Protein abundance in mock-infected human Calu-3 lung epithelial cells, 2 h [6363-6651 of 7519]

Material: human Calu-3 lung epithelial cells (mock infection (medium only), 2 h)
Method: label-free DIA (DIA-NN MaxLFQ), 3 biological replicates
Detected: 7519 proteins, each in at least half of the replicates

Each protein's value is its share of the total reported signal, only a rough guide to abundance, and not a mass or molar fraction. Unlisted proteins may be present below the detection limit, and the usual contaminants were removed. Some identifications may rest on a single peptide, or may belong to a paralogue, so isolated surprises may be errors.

6363. GDPD1 | 6.7 ppm, seen in 2 of 3
6364. TMEM216 | 6.7 ppm
6365. DAAM1 | 6.7 ppm
6366. NDUFAF5 | 6.7 ppm
6367. PRSS3 | 6.7 ppm
6368. MTMR9 | 6.7 ppm
6369. LMF1 | 6.7 ppm
6370. TSC22D4 | 6.7 ppm
6371. TWNK | 6.7 ppm
6372. KBTBD11 | 6.7 ppm
6373. LDLRAP1 | 6.7 ppm
6374. SLC16A5 | 6.7 ppm
6375. ARRB2 | 6.7 ppm
6376. ANKS4B | 6.7 ppm
6377. KCTD21 | 6.7 ppm
6378. EP300 | 6.7 ppm
6379. ARSD | 6.7 ppm
6380. TGFBR2 | 6.7 ppm
6381. RPS6KA5 | 6.7 ppm
6382. ASDURF | 6.7 ppm
6383. ELP6 | 6.7 ppm
6384. UBL5 | 6.7 ppm
6385. BAP1 | 6.7 ppm
6386. RANGRF | 6.7 ppm
6387. ZNF629 | 6.7 ppm
6388. RIPK3 | 6.7 ppm
6389. BCL3 | 6.7 ppm
6390. MMP24OS | 6.7 ppm
6391. CYLD | 6.7 ppm
6392. KANSL2 | 6.7 ppm
6393. APH1B | 6.6 ppm
6394. IL13RA1 | 6.6 ppm
6395. TBP | 6.6 ppm
6396. POLR3G | 6.6 ppm
6397. DHDDS | 6.6 ppm
6398. PDE1C | 6.6 ppm
6399. FOXJ3 | 6.6 ppm
6400. BRCA1 | 6.6 ppm, seen in 2 of 3
6401. NUDT15 | 6.6 ppm
6402. MRPS18C | 6.6 ppm
6403. RARA | 6.6 ppm
6404. PCLAF | 6.6 ppm
6405. NSUN3 | 6.6 ppm, seen in 2 of 3
6406. SLC4A4 | 6.6 ppm
6407. LRCH3 | 6.6 ppm
6408. FMOD | 6.6 ppm, seen in 2 of 3
6409. NGRN | 6.6 ppm
6410. TRAF7 | 6.5 ppm
6411. LRIF1 | 6.5 ppm
6412. ESCO2 | 6.5 ppm
6413. LARGE2 | 6.5 ppm
6414. ST6GALNAC1 | 6.5 ppm
6415. BST1 | 6.5 ppm
6416. SP3 | 6.5 ppm
6417. BSPRY | 6.5 ppm
6418. ZNF524 | 6.5 ppm
6419. KDM5B | 6.5 ppm
6420. TMEM222 | 6.5 ppm
6421. PACS2 | 6.5 ppm
6422. AGTPBP1 | 6.5 ppm
6423. NRCAM | 6.5 ppm
6424. NEXN | 6.5 ppm
6425. PABIR1 | 6.5 ppm
6426. HEPH | 6.5 ppm, seen in 2 of 3
6427. ATRIP | 6.5 ppm
6428. PJA1 | 6.5 ppm
6429. SLC9A1 | 6.5 ppm
6430. GTF3C6 | 6.5 ppm, seen in 2 of 3
6431. APC | 6.5 ppm
6432. RAB11FIP4 | 6.5 ppm
6433. RMI2 | 6.4 ppm
6434. NPHP3 | 6.4 ppm
6435. CUEDC1 | 6.4 ppm
6436. DLG2 | 6.4 ppm
6437. EZH2 | 6.4 ppm
6438. PIGA | 6.4 ppm
6439. KLHL36 | 6.4 ppm
6440. KHDC4 | 6.4 ppm
6441. PIAS2 | 6.4 ppm
6442. JADE3 | 6.4 ppm
6443. FKBP14 | 6.4 ppm
6444. CLASRP | 6.4 ppm
6445. ZNF217 | 6.4 ppm
6446. RPUSD2 | 6.4 ppm
6447. SRCIN1 | 6.4 ppm
6448. LARP1B | 6.4 ppm
6449. GLRX | 6.4 ppm
6450. RPS6KB2 | 6.4 ppm
6451. NAXD | 6.4 ppm
6452. AIRIM | 6.4 ppm
6453. TRPV4 | 6.3 ppm
6454. TRAPPC10 | 6.3 ppm
6455. HDAC7 | 6.3 ppm
6456. ABL2 | 6.3 ppm
6457. KIF18B | 6.3 ppm
6458. ZFP64 | 6.3 ppm
6459. ARID2 | 6.3 ppm
6460. BCL7B | 6.3 ppm
6461. IRAK2 | 6.3 ppm
6462. TXNIP | 6.3 ppm
6463. KLF3 | 6.3 ppm
6464. TAF10 | 6.3 ppm
6465. VASN | 6.3 ppm
6466. CCNB2 | 6.3 ppm
6467. MAPKAP1 | 6.3 ppm
6468. HEATR5A | 6.3 ppm
6469. ULBP2 | 6.3 ppm
6470. CCNT1 | 6.3 ppm
6471. TYSND1 | 6.3 ppm
6472. SLC25A16 | 6.3 ppm
6473. RNF169 | 6.3 ppm
6474. ZSCAN18 | 6.3 ppm
6475. MTARC1 | 6.3 ppm
6476. CREBBP | 6.3 ppm
6477. FEZ1 | 6.3 ppm
6478. PAQR4 | 6.2 ppm, seen in 2 of 3
6479. CALCOCO2 | 6.2 ppm
6480. FKBP7 | 6.2 ppm
6481. LPIN3 | 6.2 ppm
6482. DPAGT1 | 6.2 ppm
6483. CDCA3 | 6.2 ppm
6484. RHBDD3 | 6.2 ppm
6485. IFT56 | 6.2 ppm
6486. PLCB4 | 6.2 ppm
6487. SENP1 | 6.2 ppm
6488. INTS12 | 6.2 ppm
6489. C19orf12 | 6.2 ppm
6490. TWSG1 | 6.2 ppm
6491. CIZ1 | 6.2 ppm
6492. MMADHC | 6.2 ppm
6493. MED7 | 6.2 ppm
6494. IFT88 | 6.2 ppm
6495. ALG9 | 6.1 ppm
6496. HS6ST2 | 6.1 ppm
6497. NMUR2 | 6.1 ppm
6498. CKMT1A | 6.1 ppm, seen in 2 of 3
6499. PRMT7 | 6.1 ppm
6500. DSEL | 6.1 ppm
6501. STK38L | 6.1 ppm
6502. SGSM3 | 6.1 ppm
6503. LEPROT | 6.1 ppm
6504. ARRB1 | 6.1 ppm
6505. MAEL | 6.1 ppm
6506. GDPGP1 | 6.1 ppm
6507. AP4E1 | 6.1 ppm
6508. ZNF593 | 6.1 ppm
6509. ARL15 | 6.1 ppm
6510. GGT1 | 6.1 ppm
6511. KIAA0513 | 6 ppm
6512. ZBTB33 | 6 ppm
6513. CIT | 6 ppm
6514. CDC26 | 6 ppm
6515. ABHD4 | 6 ppm
6516. SPATA33 | 6 ppm
6517. NAF1 | 6 ppm
6518. GDPD3 | 6 ppm
6519. VGLL4 | 6 ppm
6520. BNIP3L | 6 ppm
6521. TRPS1 | 6 ppm
6522. PTX3 | 6 ppm
6523. KATNB1 | 6 ppm
6524. HGSNAT | 6 ppm
6525. MSL2 | 6 ppm
6526. UBTD1 | 6 ppm, seen in 2 of 3
6527. NFKBIL1 | 6 ppm
6528. RERE | 5.9 ppm
6529. CYP1B1 | 5.9 ppm
6530. CHST14 | 5.9 ppm
6531. UPK1B | 5.9 ppm
6532. CENPM | 5.9 ppm
6533. MYL6B | 5.9 ppm
6534. BLTP2 | 5.9 ppm
6535. C3orf38 | 5.9 ppm
6536. AREG | 5.9 ppm
6537. TTK | 5.9 ppm
6538. GFOD2 | 5.9 ppm
6539. MTHFR | 5.9 ppm
6540. MAFG | 5.9 ppm
6541. LENG9 | 5.9 ppm
6542. WDR83 | 5.9 ppm
6543. SHROOM1 | 5.8 ppm
6544. TRAF3IP2 | 5.8 ppm
6545. SPICE1 | 5.8 ppm
6546. GAS2L3 | 5.8 ppm
6547. WDR41 | 5.8 ppm
6548. ZFAND1 | 5.8 ppm
6549. RND3 | 5.8 ppm
6550. USP6NL | 5.8 ppm
6551. PIGM | 5.8 ppm
6552. DGCR8 | 5.8 ppm
6553. KANSL3 | 5.8 ppm
6554. PAN3 | 5.8 ppm
6555. RSPRY1 | 5.8 ppm
6556. PARVB | 5.8 ppm
6557. SGMS1 | 5.8 ppm
6558. ATG12 | 5.8 ppm, seen in 2 of 3
6559. STC1 | 5.8 ppm
6560. SHROOM2 | 5.8 ppm
6561. RC3H1 | 5.8 ppm
6562. BRMS1L | 5.8 ppm
6563. MEST | 5.8 ppm
6564. C6orf120 | 5.8 ppm
6565. C4A | 5.8 ppm
6566. AKAP10 | 5.8 ppm
6567. PRKAR1B | 5.8 ppm
6568. KIAA0930 | 5.8 ppm
6569. RAD9A | 5.8 ppm
6570. OXNAD1 | 5.8 ppm
6571. AMMECR1 | 5.8 ppm
6572. DTL | 5.8 ppm, seen in 2 of 3
6573. TADA2B | 5.7 ppm
6574. YOD1 | 5.7 ppm
6575. NUMBL | 5.7 ppm
6576. NDRG2 | 5.7 ppm
6577. RAP1GAP2 | 5.7 ppm
6578. POLA1 | 5.7 ppm
6579. CRACDL | 5.7 ppm
6580. RAVER2 | 5.7 ppm
6581. CYP2J2 | 5.7 ppm
6582. PLEKHA4 | 5.7 ppm
6583. HAUS1 | 5.7 ppm
6584. CUEDC2 | 5.7 ppm
6585. NDUFA1 | 5.7 ppm, seen in 2 of 3
6586. AMT | 5.7 ppm
6587. GUCY1A1 | 5.7 ppm
6588. CERS5 | 5.7 ppm
6589. PPP1R9A | 5.7 ppm
6590. TUBGCP6 | 5.7 ppm
6591. LZTR1 | 5.7 ppm
6592. TNIK | 5.7 ppm
6593. P3H2 | 5.7 ppm
6594. RASEF | 5.7 ppm
6595. PAGR1 | 5.7 ppm
6596. CUL9 | 5.7 ppm, seen in 2 of 3
6597. RSAD1 | 5.7 ppm
6598. AKT3 | 5.7 ppm
6599. MYH11 | 5.7 ppm
6600. AMOTL2 | 5.7 ppm
6601. RIOK1 | 5.6 ppm
6602. CNST | 5.6 ppm
6603. SEMA3C | 5.6 ppm
6604. HOMEZ | 5.6 ppm
6605. DYNLL2 | 5.6 ppm, seen in 2 of 3
6606. NRDE2 | 5.6 ppm
6607. MED30 | 5.6 ppm, seen in 2 of 3
6608. LCOR | 5.6 ppm
6609. GPATCH2 | 5.6 ppm
6610. ANKRD11 | 5.6 ppm
6611. CD109 | 5.6 ppm
6612. UBE2E1 | 5.6 ppm
6613. SREBF2 | 5.6 ppm
6614. GTSE1 | 5.6 ppm
6615. C12orf57 | 5.6 ppm, seen in 2 of 3
6616. MAGED1 | 5.6 ppm
6617. ALS2 | 5.6 ppm
6618. IFT140 | 5.6 ppm
6619. E2F4 | 5.6 ppm
6620. NCOA4 | 5.5 ppm, seen in 2 of 3
6621. ERRFI1 | 5.5 ppm
6622. POMP | 5.5 ppm, seen in 2 of 3
6623. PLEKHJ1 | 5.5 ppm
6624. TMEM101 | 5.5 ppm
6625. PHLPP1 | 5.5 ppm
6626. CHAF1A | 5.5 ppm
6627. ZNF800 | 5.5 ppm
6628. AJUBA | 5.5 ppm
6629. SETD2 | 5.5 ppm
6630. SLC29A2 | 5.5 ppm
6631. RILPL1 | 5.5 ppm
6632. FGFR1OP2 | 5.5 ppm
6633. SPRY4 | 5.5 ppm
6634. THEMIS2 | 5.5 ppm
6635. TNK1 | 5.5 ppm
6636. PLEKHB1 | 5.5 ppm
6637. SDHAF2 | 5.5 ppm
6638. DNASE1L1 | 5.5 ppm
6639. AIG1 | 5.5 ppm, seen in 2 of 3
6640. IGSF9B | 5.5 ppm, seen in 2 of 3
6641. TCIRG1 | 5.5 ppm
6642. TARS3 | 5.5 ppm
6643. PIK3C2B | 5.5 ppm
6644. FEZF2 | 5.5 ppm
6645. TRHDE | 5.4 ppm
6646. ZNF516 | 5.4 ppm
6647. ASXL2 | 5.4 ppm
6648. TATDN3 | 5.4 ppm
6649. ASF1B | 5.4 ppm
6650. NMNAT3 | 5.4 ppm
6651. SKA3 | 5.4 ppm